**mTOR-associated proteins purified from IL-18-stimulated mouse NK cells**

Cultured natural killer cells from knock-in mice expressing One-Strep-tagged mTOR from its own locus were briefly rested without IL-2 and then exposed to IL-18 for 15 minutes. Tagged mTOR and its partners were pulled down on Strep-Tactin beads and compared with identical pull-downs from untagged wild-type cells to separate true binders from background. IL-18 is an IL-1-family cytokine that signals through MyD88 and synergizes with IL-15 to activate NK cells. mTOR works in two complexes: mTORC1, built around Raptor, and mTORC2, built around Rictor.

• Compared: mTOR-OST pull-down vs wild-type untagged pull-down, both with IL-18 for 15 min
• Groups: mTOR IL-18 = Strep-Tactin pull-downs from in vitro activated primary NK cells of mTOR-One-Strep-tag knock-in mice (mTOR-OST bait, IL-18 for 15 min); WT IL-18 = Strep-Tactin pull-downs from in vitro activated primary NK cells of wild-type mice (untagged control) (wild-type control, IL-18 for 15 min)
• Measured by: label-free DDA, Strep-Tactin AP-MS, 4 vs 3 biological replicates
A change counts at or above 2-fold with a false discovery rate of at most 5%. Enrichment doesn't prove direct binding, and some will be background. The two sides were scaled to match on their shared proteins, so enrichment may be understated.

Of 424 proteins tested, 5 were enriched.

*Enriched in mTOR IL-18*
• Mtor (Serine/threonine-protein kinase mTOR); 3100x, 4/4 agree
• Rictor (Rapamycin-insensitive companion of mTOR); 29x, 4/4 agree

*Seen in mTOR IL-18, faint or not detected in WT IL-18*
• Mapkap1 (Target of rapamycin complex 2 subunit MAPKAP1); 4/4 replicates
• Prr5 (Proline-rich protein 5); 4/4 replicates
• Prr5l (Proline-rich protein 5-like); 4/4 replicates

Besides mTOR, the enriched proteins are all mTORC2 components: Rictor, its partner MAPKAP1 (also called SIN1), and the accessory subunits PRR5 (Protor-1) and PRR5L. Three of these were detected only in the tagged pull-downs. Whether Raptor and other mTORC1 subunits bind was not resolved in this comparison.